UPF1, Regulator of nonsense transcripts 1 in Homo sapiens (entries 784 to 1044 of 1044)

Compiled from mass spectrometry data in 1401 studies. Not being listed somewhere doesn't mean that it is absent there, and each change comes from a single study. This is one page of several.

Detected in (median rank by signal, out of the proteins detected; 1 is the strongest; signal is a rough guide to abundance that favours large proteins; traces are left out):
skull bone marrow	no. 2100 of 4300 (1 study)
myotubes	no. 1600 of 2500 (3 studies, 790 to 2300)
skeletal muscle	no. 2100 of 4200 (5 studies, 630 to 2900)
PANC-1 and stellate cell co-culture	no. 1500 of 2200 (1 study)
motor cortex	no. 1800 of 3000 (1 study)
skull	no. 2100 of 4200 (2 studies, 2000 to 2200)
cytotrophoblast progenitor cells	no. 1800 of 2900 (1 study)
tear fluid	no. 1800 of 3100 (3 studies, 1200 to 2100)
frontal lobe	no. 1800 of 3000 (1 study)
thoracic aorta	no. 2700 of 6800 (1 study)
muscle-tendon tissue	no. 1800 of 3000 (1 study)
2-cell embryo	no. 2600 of 6100 (1 study)
frontal cortex	no. 2000 of 3700 (3 studies, 1600 to 2100)
meninges	no. 1900 of 3100 (1 study)
temporal artery	no. 2200 of 4200 (1 study)
anus	no. 1700 of 2600 (1 study)
medulla oblongata	no. 1900 of 2900 (1 study)
occipital artery	no. 2200 of 4200 (1 study)
dorsolateral prefrontal cortex	no. 1900 of 2800 (1 study)
high-grade glioma	no. 2400 of 4600 (1 study)
myocardium	no. 1900 of 2800 (1 study)
heart	no. 2400 of 4200 (3 studies, 1600 to 3100)
jejunal enterocytes	no. 2900 of 6200 (1 study)
mitral valve	no. 2000 of 3000 (1 study)
bile duct	no. 2500 of 4600 (1 study)
brainstem	no. 2400 of 4000 (1 study)
carotid atherosclerotic plaque	no. 2600 of 4400 (1 study)
right atrial appendage	no. 2600 of 3900 (1 study)

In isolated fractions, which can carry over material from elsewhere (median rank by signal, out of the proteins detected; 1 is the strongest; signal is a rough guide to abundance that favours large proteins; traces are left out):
angular gyrus, sarkosyl-insoluble fraction	no. 89 of 7500 (1 study)
fibroblasts, organelles (Homo sapiens with Murine respirovirus)	no. 120 of 6700 (1 study)
fibroblasts, organelles	no. 120 of 6700 (1 study)
H1299 cells, nuclear inclusions	no. 100 of 3300 (1 study)
HIPEC cells, extracellular vesicles	no. 140 of 2200 (1 study)
HEK293T cells, microsomes	no. 250 of 6400 (1 study)
HEK293 cells, polysome fractions 11-20	no. 160 of 2300 (1 study)
Huh7 cells, cytoplasm	no. 250 of 5700 (1 study)
mammary epithelial cells, ribosomes	no. 98 of 880 (1 study)
PC-3 cells, extracellular vesicles	no. 210 of 3600 (1 study)
HIPEC cells, extracellular vesicles (Homo sapiens with Human betaherpesvirus 5)	no. 170 of 2300 (1 study)
MDA-MB-468 cells, culture medium	no. 180 of 2400 (1 study)
primary NK cells, extracellular vesicles	no. 150 of 1700 (1 study)
keratinocytes, integrin adhesion complexes	no. 140 of 1500 (1 study)
U2OS cells, microtubule-enriched residue	no. 200 of 2800 (1 study)
iPSC-derived cortical neurons, insoluble fraction	no. 240 of 3200 (1 study)
K562 cells, NP-40-soluble fraction	no. 310 of 5400 (1 study)
HEK293T cells, FUS droplets	no. 200 of 2400 (1 study)
Huh7 cells, polysomes (Homo sapiens with Zika virus)	no. 140 of 960 (1 study)
fibroblasts, nucleus	no. 380 of 6600 (1 study)
fibroblasts, ribosomes	no. 95 of 400 (1 study)
LAPC-4 cells, extracellular vesicles	no. 360 of 5600 (1 study)
HL-60 cells, nucleus	no. 180 of 1300 (1 study)
PC-3 cells, membranes	no. 340 of 4600 (1 study)
fibroblasts, nucleus (Homo sapiens with Murine respirovirus)	no. 410 of 6600 (1 study)
HEK293F cells, sucrose cushion pellet	no. 230 of 2000 (1 study)
Huh7 cells, polysomes	no. 170 of 990 (1 study)
MCF-7 cells, extracellular vesicles	no. 270 of 2300 (2 studies, 260 to 270)
KM12L4a cells, culture medium	no. 300 of 2700 (1 study)
K562 cells, lysosomal insoluble fraction	no. 340 of 3600 (1 study)
DiFi cells, extracellular nanoparticles	no. 210 of 1300 (1 study)
HEK293 cells, polysome fractions 9-10	no. 320 of 2900 (1 study)
Huh7 cells, polysomes (Homo sapiens with Poliovirus)	no. 190 of 990 (1 study)
Huh7 cells, polysomes (Homo sapiens with Dengue virus)	no. 180 of 880 (1 study)
LNCaP cells, extracellular vesicles	no. 400 of 3800 (1 study)
HepG2 cells, mitochondria	no. 260 of 1700 (1 study)
fibroblasts, cytosol (Homo sapiens with Murine respirovirus)	no. 520 of 5900 (1 study)
fibroblasts, cytosol	no. 530 of 6100 (1 study)
MDS-L cells, nucleus	no. 330 of 2400 (1 study)
pancreatic cancer cell lines, culture medium	no. 450 of 4100 (1 study)
H1975 cells, culture medium	no. 240 of 1200 (1 study)
HBEC34-KT cells, culture medium	no. 510 of 5000 (1 study)
HEK293T cells, gel filtration complex fractions	no. 280 of 1500 (1 study)
rhabdomyosarcoma cells, membranes	no. 490 of 4500 (1 study)
BEL-1 cells, cell surface	no. 360 of 2300 (1 study)
KG-1a cells, SMA-resistant membranes	no. 380 of 2700 (1 study)
NCI-H358 cells in decellularized lung scaffold, extracellular matrix extract (Homo sapiens with Rattus norvegicus)	no. 420 of 3000 (1 study)
ARH-77 cells, cell surface	no. 390 of 2500 (1 study)
C-33 A cells, cytoplasm	no. 380 of 2300 (1 study)
KOPN-8 cells, cell surface	no. 370 of 2100 (1 study)
engineered vascular tissue, ECM-enriched extract (guanidine)	no. 730 of 7800 (1 study)
MDA-MB-231 cells, culture medium	no. 430 of 2700 (1 study)
metastatic melanoma tissue, extracellular vesicles	no. 650 of 6000 (1 study)
colorectal cancer cell lines, culture medium	no. 540 of 4100 (1 study)
HCT116 cells, cytoplasm	no. 480 of 3000 (2 studies, 220 to 740)
cancer-associated fibroblasts, culture medium	no. 570 of 4100 (1 study)
HEK293 cells, cytosol	no. 530 of 3500 (1 study)
virions (Zaire ebolavirus with Homo sapiens)	no. 530 of 3300 (1 study)
HEK293F cells, cytoplasm	no. 700 of 5700 (1 study)
KE-37 cells, centrosomes	no. 520 of 3000 (1 study)
HNSCC cell lines, culture medium	no. 520 of 3000 (1 study)
RPE1 cells, chromatin	no. 670 of 4600 (1 study)
virions (Human betaherpesvirus 5 with Homo sapiens)	no. 480 of 2300 (2 studies, 340 to 630)
AMO-1 cells, cell surface	no. 520 of 2600 (1 study)
foreskin fibroblasts, cytoplasm	no. 780 of 5900 (1 study)
lung cancer cell lines, culture medium	no. 660 of 4100 (1 study)
trophectoderm stem cells, nanovesicles	no. 470 of 2100 (1 study)
HEK293 cells, Sarkosyl-soluble fraction	no. 600 of 3300 (1 study)
RS4;11 cells, cell surface	no. 540 of 2600 (1 study)
HEK293 cells, soluble fraction	no. 690 of 4300 (1 study)
MEG-01 cells, secretome	no. 520 of 2300 (1 study)
spinal cord, synaptoneurosomes	no. 800 of 5500 (1 study)
MIHA cells, extracellular vesicles	no. 460 of 1800 (1 study)
EBV B lymphoblastoid cells, cell surface	no. 580 of 2700 (1 study)
brain, sarkosyl-insoluble fraction	no. 560 of 2500 (1 study)
engineered vascular tissue, soluble extract	no. 1000 of 8100 (1 study)
Expi293F cells, extracellular vesicles	no. 610 of 2900 (1 study)
SK-BR-3 cells, membranes	no. 560 of 2500 (1 study)
BLaER1 cells, chromatin	no. 800 of 4800 (1 study)
Huh7 cells, nucleus	no. 760 of 4200 (1 study)
naive pluripotent stem cells, chromatin	no. 880 of 5600 (1 study)
HUVEC, culture medium	no. 660 of 3100 (1 study)
16HBE14o- cells, microvesicles	no. 750 of 3800 (1 study)
BV-173 cells, cell surface	no. 610 of 2500 (1 study)
NCI-H358 tumoroids, extracellular matrix extract	no. 610 of 2500 (1 study)
SW480 cells, extracellular vesicles	no. 550 of 2000 (1 study)
cerebral cortex, microvessels	no. 960 of 6100 (1 study)
L363 cells, cell surface	no. 680 of 3000 (1 study)
RPE1 cells, DNA-protein cross-links	no. 590 of 2200 (1 study)
kidney organoids, cellular fraction	no. 810 of 4100 (1 study)
REH cells, cell surface	no. 600 of 2300 (1 study)
cerebral cortex, synaptoneurosomes	no. 930 of 5400 (1 study)
breast fibroblasts, extracellular vesicles	no. 550 of 1900 (1 study)
MDA-MB-231 cells, sheddome supernatant	no. 590 of 2100 (1 study)
IMR-90 cells, soluble fraction	no. 1100 of 7100 (1 study)
MOLM-14 cells, extracellular vesicles	no. 690 of 2800 (1 study)
Jurkat cells, extracellular vesicles	no. 840 of 4100 (2 studies, 740 to 940)
frontal cortex, sarkosyl-insoluble fraction	no. 610 of 2100 (1 study)
KBM-7 cells, chromatin	no. 760 of 3200 (1 study)
LS1034 cells, culture medium	no. 1000 of 5700 (1 study)
angular gyrus, Sarkosyl-soluble fraction	no. 850 of 4000 (1 study)
BEAS-2B cells, nucleus	no. 810 of 3600 (1 study)
kidney organoids, extracellular matrix	no. 810 of 3500 (1 study)
MDA-MB-231 cells, nucleus	no. 950 of 4600 (1 study)
HEK293 cells, mitochondria	no. 1000 of 5700 (2 studies, 1000 to 1100)
apoptotic bodies, extracellular vesicles	no. 670 of 2200 (1 study)
foreskin fibroblasts, nucleus	no. 950 of 4500 (1 study)
SH-SY5Y cells, mitochondria	no. 770 of 3000 (1 study)
retinal pigment epithelium, mitochondria-enriched fraction	no. 920 of 4100 (1 study)
K562 cells, lysosomes	no. 880 of 3700 (1 study)
HCT116 cells, nucleus	no. 880 of 3500 (3 studies, 320 to 1000)
fetal cortex cerebroids, soluble ECM fraction	no. 800 of 2800 (1 study)
glioblastoma cells, mitochondria-associated membranes	no. 1300 of 7500 (1 study)
HEK293F cells, cytosol	no. 850 of 2900 (1 study)
PNT2 cells, membranes	no. 880 of 3000 (1 study)
plasma cells, cell surface	no. 960 of 3500 (1 study)
vascular smooth muscle cells, extracellular vesicles	no. 1000 of 3900 (1 study)
retina, lysis buffer extract	no. 1100 of 4400 (1 study)
RPMI 8226 cells, cell surface	no. 990 of 3400 (1 study)
HEK293 cells, chromatin	no. 1100 of 4500 (1 study)
NCCIT cells, membranes	no. 1000 of 3400 (1 study)
HEK293 cells, nucleoplasm	no. 1100 of 4000 (1 study)
HCT116 cells, membranes	no. 1100 of 3800 (1 study)
IMR-90 cells, insoluble fraction	no. 1600 of 7300 (1 study)
MDA-MB-231 cells, cytosol	no. 1200 of 4200 (1 study)
16HBE14o- cells, microvesicles (Homo sapiens with Mycobacteroides abscessus)	no. 1200 of 4500 (1 study)
HEK293F cells, nucleus	no. 1400 of 5100 (1 study)
MDA-MB-231 cells, membranes	no. 1300 of 4300 (1 study)
iPSC-derived cardiac fibroblast matrix, decellularized extracellular matrix	no. 1700 of 5700 (1 study)

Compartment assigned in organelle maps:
nucleus	U2OS cells, NCI-H1975 cells, NCI-H2009 cells, MRC-5 cells

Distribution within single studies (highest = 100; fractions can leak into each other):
ECRF24 cells 100, Caki-1 cells 65, Caki-2 cells 59, ACHN cells 56, down to A-498 cells 49
KOPN-8 cells cell surface 100, BEL-1 cells cell surface 98, RS4;11 cells cell surface 63, EBV B lymphoblastoid cells cell surface 58, down to BV-173 cells cell surface 40
KG-1a cells 100, UT-7 cells 80, HL-60 cells 72, OCI-AML5 cells 70, down to OCI-AML2 cells 42
fractions of trophectoderm stem cells: nanovesicles 100, whole 95, extracellular vesicles 46
Huh7 cells 100, Hep3B cells 70, SNU-182 cells 67, HuH-6 cells 65, down to HLF cells 43
SW1990 cells 100, Panc 10.05 cells 87, HPAC cells 86, MIA PaCa-2 cells 63, down to AsPC-1 cells 56
Huh7 cells 100, Hep3B cells 70, SNU-182 cells 66, Huh-6 cells 65, down to HLF cells 43
OVSAHO cells 100, SK-OV-3 cells 59, CaOV3 cells 57, ES-2 cells 49, down to A2780 cells 38
fractions of HEK293T cells: microsomes 100, REEP5-positive ER membrane vesicles 61, whole 42
fractions of HEK293T cells: microsomes 100, SEC61b-positive ER membrane vesicles 39, whole 27
fractions of MDA-MB-231 cells: small extracellular vesicles 100, blebbisomes 83, motile vesicles 59, large extracellular vesicles 23

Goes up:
primary B cells isolated from human peripheral blood and cultured; EBV infection (4 days) vs uninfected: 1.5× (n=3)
primary B cells isolated from human peripheral blood and cultured; EBV infection (7 days) vs uninfected: 1.3× (n=3)
surgically resected breast tissue from patients with triple-negative breast cancer; triple-negative breast tumor vs matched adjacent non-tumor tissue: 1.5× (n=9)
primary chronic lymphocytic leukemia B cells from peripheral blood of patients, cultured ex vivo; 48 h after BCR stimulation vs before stimulation: 1.8× (n=6)
primary chronic lymphocytic leukemia B cells from peripheral blood of patients, cultured ex vivo; 96 h after BCR stimulation vs before stimulation: 1.7× (n=6)
extracellular vesicles isolated from the interstitium of human colon tissue; colon tumour vs non-tumour mucosa: 1.9× (n=10)
immature hepatocytes (day 16 of differentiation) derived from human embryonic stem cells; HNF4A DNA-binding domain deletion vs wild type, at day 16: 3× (n=4)
small extracellular vesicles from the supernatant of human iPSC-derived astrocytes; JC polyomavirus infection (day 14) vs mock infection: 1.9× (n=4)
small extracellular vesicles from the supernatant of human iPSC-derived astrocytes; JC polyomavirus infection (day 21) vs mock infection: 2× (n=4)
small extracellular vesicles from the supernatant of human iPSC-derived astrocytes; JC polyomavirus infection (day 28) vs mock infection: 1.7× (n=4)
human K029A melanoma cells; chronic BRAF-inhibitor resistant vs parental, both DMSO-treated: 1.4× (n=3)
liver tissue from patients with hepatocellular carcinoma; hepatocellular carcinoma tumor vs adjacent non-tumor tissue: 1.5× (n=124)
mitochondria isolated from human MOLM-13 Cas9-expressing leukemia cells; COX4I1 sgRNA vs control sgRNA: 1.5× (n=3)
human CAPN2-knockout THP-1 cells; PMA (24 h) vs untreated, in CAPN2 knockout cells: 2.8× (n=4)
culture supernatant of human THP-1 cells; TNF plus cycloheximide (4 h) vs before treatment: 2.1× (n=4)

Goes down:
human 22Rv1 prostate cancer cells vs human RWPE-1 benign prostate epithelial cells; 22Rv1 prostate cancer cells vs benign RWPE-1 cells, both in MEM: 1.5× (n=3)
human A549 cells with doxycycline-induced expression of a V5-tagged protein; interferon alpha (500 U/mL, 16 h) vs untreated, in eGFP-expressing cells: 1.8× (n=3)
extracellular vesicles isolated from human amniotic fluid; term vs second trimester gestation: 1.7× (n=6)
chronically stimulated human primary CD8+ T cells expanded in culture; TWS119 (7 µmol/L) vs DMSO: 1.9× (n=3)
10-week cortical organoids differentiated from human induced pluripotent stem cells vs human induced pluripotent stem cells (UCLiOO017-A-1 line); cortical organoids (BrainPhys medium) vs undifferentiated iPSCs: 1.6× (n=3)
conditioned medium of human DiFi colorectal cancer cells; 3D bioreactor vs 2D plate culture, supermeres: quantified only in Supermere 2D (n=3)
nuclear fraction of primary human foreskin fibroblasts; HSV-1 RF (3 h) vs mock: 4.1× (n=3)
human HCT116 cells with auxin-inducible degron-tagged UPF1; auxin-induced UPF1 depletion (6 h) vs DMSO: 15× (n=4)
human HCT116 cells with auxin-inducible degron-tagged UPF1; auxin-induced UPF1 depletion (12 h) vs DMSO: 16× (n=3)
human HCT116 cells with auxin-inducible degron-tagged UPF1; auxin-induced UPF1 depletion (15 h) vs DMSO: 14× (n=5)
human HCT116 cells with auxin-inducible degron-tagged UPF1; auxin-induced UPF1 depletion (18 h) vs DMSO: 15× (n=5)
human HCT116 cells with auxin-inducible degron-tagged UPF1; auxin-induced UPF1 depletion (24 h) vs DMSO: 13× (n=4)
crude chromatin fraction of human HEK293 cells; heat shock vs control: 1.5× (n=3)
human HEK293 cells; MRPS27 knockout vs wild type: 1.5× (n=4)
human induced pluripotent stem cells undergoing hepatogenic differentiation; day 12 of hepatogenic differentiation vs day 0 undifferentiated: 1.9× (n=4)
human induced pluripotent stem cells undergoing hepatogenic differentiation; day 12 of HC3X differentiation vs day 0 undifferentiated: 1.9× (n=4)
human induced pluripotent stem cells undergoing hepatogenic differentiation; day 20 of HC3X differentiation vs day 0 undifferentiated: 1.7× (n=4)
hepatic progenitor cells (day 9 of differentiation) derived from human embryonic stem cells; HNF4A SUMO consensus motif mutant (K365R, D367A) vs wild type, at day 9: 2× (n=4)
human HL-60 cells; ATRA (10 µM, 72 h) vs no ATRA, wild type: 2.2× (n=2)
polysomes isolated from human Huh7 cells; poliovirus (3 h) vs mock: 7.1× (n=3)
polysomes isolated from human Huh7 cells; poliovirus (4 h) vs mock: 9.7× (n=3)
human imBMEP-A immortalized bone marrow erythroid progenitor cells; day 7 vs day 0 of differentiation: 3.5× (n=8)
induced hepatocytes differentiated from human iPSCs in culture vs human induced pluripotent stem cells; induced hepatocytes vs iPSCs, both control: 1.5× (n=5)
human hiPSC-derived Ngn2-induced neurons vs human hiPSCs; Ngn2-induced neurons (18 days) vs hiPSCs: 1.6× (n=2)
human iPSC-derived NGN2-induced glial-free excitatory neurons (igNeurons) differentiated from iPSCs; 9 days of differentiation vs undifferentiated iPSCs: 1.8× (n=3)
human iPSC-derived NGN2-induced glial-free excitatory neurons (igNeurons) differentiated from iPSCs; day 40 neurons vs undifferentiated iPSCs: 2.4× (n=3)
human iPSC-derived cardiomyocytes; day 60 vs day 5 of maturation, wild type: 2× (n=3)
human iPSC-derived cardiomyocytes; day 60 vs day 5 of maturation, cTnC D65A mutant: 2× (n=3)
human KOLF2.1J iPSCs differentiated into neurons in culture; day 7 of neuronal differentiation vs undifferentiated iPSCs: 1.6× (n=5)
human KOLF2.1J iPSCs differentiated into neurons in culture; day 10 of neuronal differentiation vs undifferentiated iPSCs: 1.6× (n=5)
human KOLF2.1J iPSCs differentiated into neurons in culture; day 14 of neuronal differentiation vs undifferentiated iPSCs: 1.8× (n=5)
human KOLF2.1J iPSCs differentiated into neurons in culture; day 21 of neuronal differentiation vs undifferentiated iPSCs: 1.7× (n=5)
human KOLF2.1J iPSCs differentiated into neurons in culture; day 28 of neuronal differentiation vs undifferentiated iPSCs: 1.9× (n=5)
human Ff-I01 iPSCs differentiated into hepatocyte-like cells in 2D culture; day 13 of differentiation vs day 0 iPSCs: 1.5× (n=3)
human Ff-I01 iPSCs differentiated into hepatocyte-like cells in 2D culture; day 17 of differentiation vs day 0 iPSCs: 1.8× (n=2)
human Ff-I01 iPSCs differentiated into hepatocyte-like cells in 2D culture; day 21 of differentiation vs day 0 iPSCs: 1.5× (n=3)
immortalized human KM155C25 skeletal muscle satellite cells; differentiation day 3 (72 h) vs proliferating myoblasts (day -1): 1.4× (n=3)
immortalized human KM155C25 skeletal muscle satellite cells; differentiation day 4 (96 h) vs proliferating myoblasts (day -1): 1.5× (n=3)
human MDA-MB-231 breast cancer cells; palbociclib (7 days) vs DMSO, in serum-containing medium: 1.4× (n=2)
mitochondria isolated from COX4I1-knockout human MOLM-13 leukemia cells; wild-type COX4I1 cDNA vs empty vector: 1.3× (n=3)
human PaTu-8902 pancreatic cancer cells; 500 nM brequinar (7 days) vs DMSO: 1.4× (n=3)
human PaTu-8902 pancreatic cancer cells; 5 uM brequinar (7 days) vs DMSO: 1.5× (n=3)
patient-derived SU-DIPGXIII diffuse midline glioma cells; FB23-2 (8 µM, 24 h) vs DMSO: 2.1× (n=3)
XRNAX interphase extracts from KSHV-infected human TREx-BCBL1-RTA cells; lytic reactivation vs latent, both UV-crosslinked: 2.9× (n=2)
chromatin fraction of human U2OS cells; H2O2 (60 min) vs untreated: 1.5× (n=4)

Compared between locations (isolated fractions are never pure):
extracellular vesicles isolated by density gradient from postmortem brain tissue of individuals with Alzheimer's disease; density fraction 7 (mitochondria-enriched EVs) vs fraction 4 (endo-lysosomal-enriched EVs): 1.5× higher (n=8)
Homo sapiens CD4+ T cells; nucleus vs cytosol, resting cells: 2.8× lower (n=3)
Homo sapiens CD4+ T cells; membrane/organelle fraction vs cytosol, resting cells: 2.1× lower (n=3)
conditioned medium of human DiFi colorectal cancer cells; supermeres vs extracellular vesicle pellet, 3D culture: quantified only in EV pellet 3D (n=3)
laser-capture microdissected formalin-fixed lung tissue from humans; epithelium overlying fibroblastic foci vs IPF alveoli: 2.1× higher (n=11)
laser-capture microdissected formalin-fixed lung tissue from humans; fibroblastic foci vs IPF alveoli: 1.6× higher (n=12)
Homo sapiens HEK293F cells; nuclear fraction vs cytoplasmic fraction: 2× lower (n=4)
human HEK293T cells expressing cleavable epitope-tagged REEP5; microsomes vs cell lysate: 2.3× higher (n=3)
human HEK293T cells expressing cleavable epitope-tagged SEC61b; microsomes vs cell lysate: 3.5× higher (n=3)
Homo sapiens; KURAMOCHI vs OVSAHO cells: 2.6× lower (n=6)
Homo sapiens; low-density vs normal-density neutrophils, both from G-CSF-treated donors: 2.1× higher (n=6)
extracellular vesicles from human MDA-MB-231 breast cancer cells; MoVes vs small EVs: 1.6× lower (n=3)
human neural stem cells; nucleus vs cytosol: 1.7× lower (n=4)
Homo sapiens; stroma vs tumor epithelium: 2.1× lower (n=15)
Homo sapiens; PC3 vs 22RV1 cells, both vehicle controls in full medium: 4.4× higher (n=2)
human SW480 colorectal cancer cells; small extracellular vesicles vs cell lysate: quantified only in SW480 lysate (n=3)
human SW620 colorectal cancer cells; small extracellular vesicles vs cell lysate: 6.5× lower (n=3)
human SW620 colorectal cancer cells; large extracellular vesicles vs cell lysate: 2.9× lower (n=3)
Homo sapiens trophectoderm stem cells; extracellular vesicles vs whole cell lysate: 1.9× lower (n=6)

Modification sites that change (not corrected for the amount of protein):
K926 GlyGly(K) remnant of ubiquitin and ISG15 conjugation (Q92900): lipid droplets isolated from oleic acid-treated, Mycobacterium tuberculosis-infected human THP-1 macrophages; ISG15 knockdown vs control: 12× lower (n=3)
S1107 phosphorylation (Q92900): human Jurkat T cells; activation for 6 h vs unstimulated: 2.4× lower (n=3)
S1107 phosphorylation (Q92900): human retinal pigment epithelial cells; okadaic acid vs untreated: 1.5× higher (n=3)
S1107 phosphorylation (Q92900): CMAS knockout THP-1 macrophages stimulated with LPS; lipid-tethered Siglec-9 glycopolypeptide vs vehicle, both with LPS for 5 min: 1.3× higher (n=3)
S1110 phosphorylation (Q92900): human OVCAR5 ovarian cancer cells; cisplatin for 24 h vs untreated, V5-CT45 cells: 1.7× higher (n=4)
S1110 phosphorylation (Q92900): human retinal pigment epithelial cells; okadaic acid vs untreated: 1.8× higher (n=3)
S1127 phosphorylation (Q92900): human Jurkat T cells; activation for 15 min vs unstimulated: 1.5× lower (n=3)
S1127 phosphorylation (Q92900): human Jurkat T cells; activation for 6 h vs unstimulated: 2.3× lower (n=3)
S1127 phosphorylation (Q92900): human RPE1 epithelial cells; DYRK1B-SFB overexpression (doxycycline, 36 h) vs DYRK1B control line: 4.4× higher (n=2)
S1127 phosphorylation (Q92900): human WTC11 induced pluripotent stem cells in pluripotency medium; hypertonic shock for 5 min vs untreated control: 2.6× lower (n=4)
S925 phosphorylation (Q92900): human cardiac myocytes (HCM) in culture; 10% serum (10 min) vs untreated: 4.4× higher (n=4)
Y1129 phosphotyrosine (Q92900): human TMD8 lymphoma cells expressing BTK; BTK L528W vs wild-type BTK, both DMSO-treated: 1.5× lower (n=2)
Y488 phosphotyrosine (Q92900): human TMD8 lymphoma cells expressing BTK; pirtobrutinib vs DMSO in wild-type BTK cells: 2.7× higher (n=2)